Bos taurus MSI2 Musashi RNA binding protein 2 [F1MSL5]

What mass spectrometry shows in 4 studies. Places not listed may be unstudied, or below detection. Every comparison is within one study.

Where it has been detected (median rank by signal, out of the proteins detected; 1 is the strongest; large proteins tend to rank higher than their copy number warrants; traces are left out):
  arcuate nucleus [no. 1200 of 4300 (1 study)]
  submandibular gland [no. 1100 of 3100 (1 study)]
  kidney [no. 1900 of 5200 (1 study)]
  granulosa cells [no. 2000 of 4100 (1 study)]